**Mus musculus Brd3 (Bromodomain-containing protein 3)**

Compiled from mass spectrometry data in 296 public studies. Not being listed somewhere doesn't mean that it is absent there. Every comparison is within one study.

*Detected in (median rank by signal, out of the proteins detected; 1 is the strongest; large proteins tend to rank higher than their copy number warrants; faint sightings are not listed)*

• hepatoma cells  rank 1500 of 8600 (1 study)
• neural retina  rank 1200 of 6200 (2 studies, 1100 to 1400)
• bone marrow neutrophils  rank 1000 of 4000 (3 studies, 610 to 1300)
• activated CD4+ T cells  rank 1100 of 4400 (1 study)
• lung tumor  rank 1100 of 4400 (1 study)
• spermatogonia  rank 1300 of 5900 (2 studies, 940 to 1600)
• round spermatids  rank 1300 of 6100 (2 studies, 1200 to 1400)
• embryo head  rank 1500 of 7400 (1 study)
• inhibitory forebrain neurons  rank 1100 of 3800 (1 study)
• bone marrow pro/pre-B cells  rank 1200 of 4200 (1 study)
• MH22a cells  rank 1500 of 6300 (1 study)
• posterior presomitic mesoderm  rank 1700 of 7400 (1 study)
• anterior presomitic mesoderm  rank 1700 of 7500 (1 study)
• somites  rank 1700 of 7500 (1 study)
• KP-1 cells  rank 1300 of 3600 (1 study)
• Hoxb8 progenitor cells  rank 1500 of 4800 (1 study)
• spermatocytes  rank 1800 of 7000 (1 study)
• induced regulatory T cells  rank 1400 of 3800 (1 study)
• cortical neurons (Mus musculus with West Nile virus)  rank 1500 of 4800 (1 study)
• lung neutrophils  rank 1400 of 4000 (2 studies, 1400 to 1500)
• cortical neurons  rank 1700 of 5500 (5 studies, 1500 to 2400)
• CGR8 cells  rank 1800 of 6000 (1 study)
• spinal cord stem cell cultures  rank 1700 of 4900 (1 study)
• pelvis  rank 1900 of 6100 (1 study)
• hematopoietic progenitor cells  rank 2000 of 6600 (1 study)
• cortical projection neurons  rank 940 of 1400 (1 study)
• head  rank 1900 of 5800 (1 study)
• femur  rank 2000 of 6200 (1 study)
• Neuro-2a cells  rank 2100 of 6900 (3 studies, 1300 to 3400)
• pluripotent stem cells  rank 2100 of 7000 (1 study)
• embryo  rank 1900 of 5700 (1 study)
• mast cells  rank 2100 of 6600 (1 study)
• blood myeloid cells  rank 2000 of 6000 (1 study)
• blood progenitor cells  rank 2400 of 8300 (1 study)
• embryonic cerebral cortex  rank 2100 of 6200 (2 studies, 2000 to 2200)
• bone marrow inflammatory monocytes  rank 2200 of 6700 (1 study)
• cortical cultures  rank 1400 of 2700 (2 studies, 380 to 2400)
• ovary  rank 2400 of 7900 (1 study)
• microglia  rank 2300 of 7000 (5 studies, 1800 to 5400)
• testis  rank 2300 of 6600 (6 studies, 1600 to 3600)
• forearm bone  rank 2200 of 6400 (1 study)
• Hoxb8-FL cells  rank 1400 of 2600 (1 study)
• muscle stem cells  rank 2200 of 5900 (2 studies, 1300 to 3100)
• preMegE bone marrow progenitors  rank 1900 of 4200 (1 study)
• spleen B cells  rank 2200 of 5900 (2 studies, 2100 to 2300)
• retina  rank 1900 of 4500 (9 studies, middle half 1000 to 2000)
• forebrain excitatory neurons  rank 2000 of 4700 (1 study)
• thymus  rank 2600 of 7900 (2 studies, 2300 to 2900)
• Th2 cells  rank 2500 of 7200 (2 studies, 1400 to 3600)
• KPK cells  rank 1800 of 3700 (1 study)
• B16-F10 cells  rank 2600 of 7400 (1 study)
• pre-B cells  rank 1700 of 3000 (2 studies, 1500 to 1800)
• preCFU-E bone marrow progenitors  rank 2000 of 4400 (1 study)
• spinal cord macrophages  rank 2900 of 8400 (1 study)
• Hoxb8-derived neutrophils  rank 2000 of 3900 (1 study)
• cardiac outflow tract  rank 2600 of 6200 (1 study)
• pancreatic cancer organoids  rank 2400 of 5100 (1 study)
• MEF cells  rank 2400 of 5100 (1 study)
• embryonic stem cells  rank 2400 of 5000 (19 studies, middle half 1800 to 2800)
• cortical cultures (Mus musculus with Human alphaherpesvirus 1)  rank 2200 of 4100 (1 study)
• neuroblastoma tumor  rank 3100 of 8200 (2 studies, 2100 to 4100)
• mesangial cells  rank 2100 of 3500 (1 study)
• blood basophils  rank 2100 of 3700 (1 study)
• activated B cells  rank 3100 of 7800 (2 studies, 3100 to 3200)
• lung adenocarcinoma cells  rank 2700 of 5500 (1 study)
• IMG microglial cells  rank 3100 of 7700 (2 studies, 2200 to 4000)
• glomerular endothelial cells  rank 2300 of 4000 (1 study)
• muscle satellite cells  rank 1900 of 2700 (1 study)
• colon epithelial cells  rank 3000 of 6800 (3 studies, 2500 to 3900)
• J774A.1 cells  rank 2800 of 5900 (1 study)
• primary neurons  rank 3500 of 9200 (1 study)
• CD4+ T cells  rank 3100 of 7100 (7 studies, 2800 to 4700)
• lineage-negative bone marrow cells  rank 2300 of 4000 (1 study)
• colon epithelium (Mus musculus with Citrobacter rodentium)  rank 3000 of 6300 (1 study)
• colon (Mus musculus with Citrobacter rodentium)  rank 2600 of 4700 (1 study)
• GT1-7 cells  rank 2500 of 4200 (1 study)
• forepaw  rank 2300 of 3500 (1 study)
• B cells  rank 3200 of 6800 (2 studies, 2400 to 4000)
• podocytes  rank 3300 of 7400 (1 study)
• lens  rank 2200 of 3200 (1 study)
• naive CD8+ T cells  rank 2700 of 4700 (2 studies, 2300 to 3100)
• embryonic fibroblasts  rank 3200 of 6600 (16 studies, middle half 2700 to 4000)
• hippocampal neurons  rank 3500 of 8000 (1 study)
• T cells  rank 3200 of 6800 (2 studies, 2300 to 4200)
• neural stem cells  rank 2500 of 4000 (3 studies, 2100 to 2600)
• spleen  rank 3500 of 7800 (6 studies, 3000 to 6000)
• AML12 cells  rank 2400 of 3700 (1 study)
• AML cells  rank 3000 of 5600 (1 study)
• Ba/F3 cells  rank 2900 of 5300 (2 studies)
• BMA3.1A7 cells  rank 3000 of 5500 (1 study)
• RAW264.7 cells  rank 3200 of 6200 (1 study)
• CD8+ T cells  rank 3400 of 6900 (8 studies, middle half 2800 to 3700)
• marginal zone B cells  rank 2900 of 4900 (1 study)
• splenic marginal zone B cells  rank 2900 of 4900 (1 study)
• pancreatic cancer cells  rank 3400 of 7100 (1 study)
• bone marrow monocytes  rank 2600 of 4100 (1 study)
• neocortex  rank 2900 of 5100 (1 study)
• spinal cord neural stem cells  rank 3000 of 5400 (1 study)
• gastruloids  rank 3000 of 5000 (1 study)
• immortalized bone marrow-derived macrophages  rank 3100 of 5700 (2 studies, 2900 to 3400)
• blastocyst  rank 3000 of 5200 (2 studies, 2100 to 4000)
• lung  rank 3500 of 7000 (7 studies, 2700 to 5400)
• liver sinusoidal endothelial cells  rank 3400 of 6500 (1 study)
• ML-1 cells  rank 3600 of 7000 (1 study)
• Th17 cells  rank 3400 of 6000 (1 study)
• cerebellum  rank 3400 of 6000 (7 studies, 1900 to 4100)
• midbrain  rank 3100 of 5100 (1 study)
• kidney glomerulus  rank 4100 of 8800 (1 study)
• brain  rank 3800 of 7600 (7 studies, 2900 to 6000)
• intestine  rank 3900 of 7800 (2 studies, 2900 to 4900)
• brown adipose tissue  rank 3000 of 4700 (1 study)
• skin fibroblasts  rank 3300 of 5400 (1 study)
• fibroblasts  rank 3600 of 6400 (2 studies, 2400 to 4800)
• astrocytes  rank 3700 of 6800 (2 studies, 3400 to 4000)
• natural killer cells  rank 3100 of 4600 (1 study)
• skeletal muscle  rank 3900 of 7500 (2 studies, 2800 to 5100)
• MutuDC cells  rank 3700 of 6400 (1 study)
• E0771 cells  rank 3600 of 6000 (1 study)
• cortical GFP-negative cells  rank 3200 of 4700 (1 study)
• heart  rank 3200 of 4800 (7 studies, 2400 to 4100)
• cytotoxic T cells  rank 3800 of 6600 (5 studies, 2400 to 4300)
• primary myoblasts  rank 3600 of 6000 (1 study)
• heart left ventricle  rank 3400 of 5100 (1 study)
• lymph node T cells  rank 3900 of 7000 (1 study)
• kidney  rank 4000 of 7100 (6 studies, 2700 to 5100)
• liver  rank 3900 of 6700 (24 studies, middle half 2800 to 4600)
• NIH-3T3 cells  rank 3900 of 6800 (3 studies, 1700 to 4000)
• forebrain  rank 4200 of 7600 (1 study)
• BV-2 cells  rank 4100 of 7100 (2 studies, 3100 to 5100)
• lung fibroblasts  rank 4100 of 7100 (1 study)
• stomach  rank 4300 of 7700 (3 studies, 4300 to 4600)
• glomeruli  rank 5000 of 9700 (1 study)
• LM3 cells  rank 3800 of 5800 (1 study)
• intestinal epithelial cells  rank 4300 of 7300 (1 study)
• pancreatic islets  rank 4700 of 8500 (2 studies, 4200 to 5100)
• cancer-associated fibroblasts  rank 3800 of 5500 (1 study)
• bone marrow-derived macrophages  rank 4500 of 7800 (3 studies, 4200 to 5100)
• cerebral cortex  rank 4400 of 6800 (3 studies, 470 to 5900)
• tenocytes  rank 4200 of 6200 (1 study)
• hippocampus  rank 4700 of 7700 (3 studies, 4300 to 4800)
• large intestine  rank 4600 of 7300 (1 study)
• colon  rank 5300 of 9400 (2 studies, 5100 to 5400)
• hepatocytes  rank 4800 of 7700 (2 studies, 4400 to 5300)
• C2C12 cells  rank 4700 of 7200 (1 study)
• striatum  rank 4500 of 6500 (3 studies, 3200 to 4500)
• cultured microglia  rank 4700 of 7000 (1 study)
• peritoneal macrophages  rank 4700 of 6800 (1 study)
• small intestine  rank 4800 of 6900 (1 study)
• gonadal white adipocytes  rank 5100 of 7600 (1 study)
• Hepa 1-6 cells  rank 5200 of 7800 (1 study)
• MIN6 cells  rank 5700 of 8300 (1 study)

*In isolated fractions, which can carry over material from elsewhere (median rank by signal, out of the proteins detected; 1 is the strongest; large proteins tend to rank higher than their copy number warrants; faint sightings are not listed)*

• forebrain excitatory neurons, nucleus  rank 300 of 2100 (1 study)
• M1 myeloid leukemia cells, cell surface  rank 240 of 990 (1 study)
• liver, pericentric heterochromatin  rank 370 of 2100 (1 study)
• brain, pericentric heterochromatin  rank 470 of 2800 (1 study)
• embryonic stem cells, nuclear extract  rank 570 of 3200 (2 studies, 540 to 600)
• embryonic stem cells, mitotic chromosomes  rank 650 of 3100 (1 study)
• pachytene/diplotene/diakinesis spermatocytes, chromatin  rank 610 of 2000 (1 study)
• embryonic stem cells, nucleus  rank 880 of 4200 (3 studies, 590 to 940)
• early differentiated embryonic stem cells, chromatin  rank 890 of 4200 (1 study)
• epiblast stem cells, chromatin  rank 910 of 4000 (1 study)
• embryonic stem cells, chromatin  rank 1100 of 4200 (3 studies, 790 to 1200)
• brain microvessels, microvascular fragments  rank 2000 of 9100 (1 study)
• pluripotent stem cells, chromatin  rank 1600 of 5600 (1 study)
• bone marrow, membranes  rank 2500 of 8900 (1 study)

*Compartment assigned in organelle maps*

• nucleus  kidney
• nucleus, including nuclear pore complex  cortical neurons
• nuclear chromatin  E14TG2a cells
• chromatin  E14TG2a cells

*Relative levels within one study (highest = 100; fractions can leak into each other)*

• liver pericentric heterochromatin 100, brain pericentric heterochromatin 57, liver nucleus 10, brain nucleus 6
• microglia 100, BV-2 cells 13, cultured microglia 13
• paw skin 100, sciatic nerve 51, dorsal root ganglion 38, dorsal spinal cord 30
• fractions of neural stem cells: nucleus 100, whole 13, cytosol 6
• cerebellum 100, olfactory bulb 61, hippocampus 43, septum 42, down to striatum 35

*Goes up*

• liver of male C57BL/6 mice | CCl4 vs olive oil control | 1.3× (n=3)
• sciatic nerve of 4-week-old male mice | spared nerve injury vs sham surgery, 14 days after | 1.5× (n=6)

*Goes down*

• secreted proteins in concentrated culture supernatant of mouse 9091 pancreatic cancer cells | trametinib plus nintedanib (3 days) vs untreated | 1.5× (n=3)
• primary B cells from mouse lymph nodes, activated in culture | LPS + IL-4 stimulation vs naive | 1.8× (n=3)
• CD19+ B cells sorted from lymph nodes of adult C57BL/6 mice | LPS and IL-4 (24 h) vs naive | 1.6× (n=3)
• B cells purified from lymph nodes of adult C57BL/6 mice | anti-CD40 + IL-4 (40 h) vs naive | 1.6× (n=3)
• B cells purified from lymph nodes of adult C57BL/6 mice | anti-IgM (40 h) vs naive | 1.7× (n=3)
• B cells purified from lymph nodes of adult C57BL/6 mice | anti-IgM + anti-CD40 (40 h) vs naive | 1.7× (n=3)
• B cells purified from lymph nodes of adult C57BL/6 mice | anti-IgM + anti-CD40 + IL-4 (40 h) vs naive | 1.7× (n=3)
• B cells purified from lymph nodes of adult C57BL/6 mice | anti-IgM + IL-4 (40 h) vs naive | 1.7× (n=3)
• membrane fraction of bone marrow cells from INR leukemic mice co-cultured with bone marrow endothelial cells | Compound 27 Elovl1 inhibitor (7 days) vs vehicle | 2.6× (n=3)
• sorted CD45-intermediate B220-intermediate IgM-negative pro- and pre-B cell precursors from bone marrow of mice | leukemia with heterozygous mutant IL7R vs control pro/pre-B cells | 1.6× (n=3)
• brain of C57BL/6J mice | 4 weeks vs 1 week of age | 2.2× (n=9)
• primary CD4+ T cells from mice transduced with an empty vector | CD3/CD28 activation for 48 h vs non-stimulated, empty vector | 1.5× (n=4)
• CD8 T cells from spleen of mice | Ant2 knockout vs wild type | quantified only in Wild type (n=5)
• mouse embryonic stem cell-derived gastruloids | 48 h vs 0 h | 1.5× (n=3)
• heart tissue of mice | heterozygous Chchd10 mutant knock-in vs wild type | 1.6× (n=4)
• immortalized bone-marrow-derived macrophages from mice | transfected Kdo2-lipid A (1 ng/mL, 24 h) vs untreated | 2.1× (n=3)
• kidney of C57BL/6J mice | 4 weeks vs 1 week of age | 3.1× (n=10)
• whole lenses of postnatal day 1 C57BL/6J mice vs whole lenses of embryonic day 15.5 C57BL/6J mice | postnatal day 1 vs embryonic day 15.5, wild type | 1.6× (n=3)
• liver of C57BL/6J mice | 4 weeks vs 1 week of age | 1.9× (n=10)
• mouse macrophages in culture | Neisseria OMVs (50 µg/mL, 24 h) vs PBS | 1.6× (n=3)
• macrophages differentiated in culture from mouse Hoxb8 progenitors with M-CSF | poly(I:C) (10 µg/ml, 24 h) vs untrained | 1.6× (n=4)
• cultured primary mouse mast cells | IgE, IL-4 and IL-33 vs untreated | 1.6× (n=4)
• mouse embryonic fibroblast (MEF) cells | osmotic stress (sucrose 450 mosm/L, 24 h) vs control medium, both Bpgm knockdown | 1.7× (n=5)
• neural retina of mice | AdipoR1 knockout vs wild type | 1.7× (n=6)

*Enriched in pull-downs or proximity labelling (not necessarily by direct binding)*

• streptavidin pull-downs of EdU-labelled DNA-bound proteins from murine polyomavirus-infected C57 mouse embryonic fibroblasts | EdU pulse vs DMSO control, harvested immediately | quantified only in Pulse EdU (n=5)
• mitotic lysate pellet of metaphase-arrested mouse E14Tg2a embryonic stem cells | flow-sorted mitotic chromosomes vs mitotic lysate pellet | 7.8× (n=3)
• RNA pull-downs from nuclear extract of mouse NSC-34 cells | Malat1 fragment 3 pull-down vs control RNA pull-down | 2.6× (n=2)
• RNA pull-downs from nuclear extract of mouse NSC-34 cells | Malat1 fragment 4 pull-down vs control RNA pull-down | 3.3× (n=2)
• RNA pull-downs from nuclear extract of mouse NSC-34 cells | Malat1 fragment 5 pull-down vs control RNA pull-down | 4.2× (n=2)

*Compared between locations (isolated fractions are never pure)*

• Mus musculus | cerebellum vs frontal cortex | 2× higher (n=8)
• Mus musculus | GFP-positive interneurons vs GFP-negative cells, both sham | 2.9× higher (n=6)
• fractions of E14 mouse embryonic stem cells | nuclear extract vs cytosolic fraction | quantified only in Nuclear extract (n=2)
• Mus musculus | kidney vs brain | 1.4× lower (n=2)
• Mus musculus nuclear extract | kidney vs liver, ZT4 | 1.7× lower (n=3)
• Mus musculus liver | pericentric heterochromatin vs whole nuclei, liver | 14× higher (n=3)
• mouse neural stem cells | nucleus vs whole cell input | 7.8× higher (n=4)
• mouse neural stem cells | nucleus vs cytosol | 16× higher (n=4)
• Mus musculus | pDC vs cDC1 | 2.6× higher (n=4)
• Mus musculus | pDC vs cDC2 | 1.8× higher (n=4)
• Mus musculus | outer nuclear layer vs photoreceptor segments, in control mice | 7.3× higher (n=6)

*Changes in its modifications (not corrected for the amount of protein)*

• S262 phosphorylation (Q8K2F0): quiescent primary lung fibroblasts from mice, grown to confluence in culture | 32 °C vs 37 °C, both in 350 mOsm/l medium | 1.3× higher (n=2)
• S280 phosphorylation (Q8K2F0): mouse Hepa 1-6 hepatoma cells | 11,12-EET vs DMSO vehicle, 5 min | 2.6× higher (n=4)
• S280 phosphorylation (Q8K2F0): hippocampus of adult male C57BL/6N mice | pilocarpine-induced status epilepticus vs mock treatment, both 4 h after, diazepam given to both | 3.2× higher (n=4)
• S280 phosphorylation (Q8K2F0): hippocampus of adult male C57BL/6N mice | pilocarpine-induced status epilepticus vs mock treatment, both 24 h after, diazepam given to both | 1.3× higher (n=4)
• S543 phosphorylation (Q8K2F0): cultured hippocampal neurons from mouse embryos (DIV21) | high KCl (56 mM, 5 min) vs low KCl (5.6 mM, 5 min) | 2.2× higher (n=4)
• S543 phosphorylation (Q8K2F0): hippocampus of adult male C57BL/6N mice | pilocarpine-induced status epilepticus vs mock treatment, both 4 h after, diazepam given to both | 1.4× lower (n=4)
• S564 phosphorylation (Q8K2F0): quiescent primary lung fibroblasts from mice, grown to confluence in culture | 32 °C vs 37 °C, both in 350 mOsm/l medium | 1.4× higher (n=2)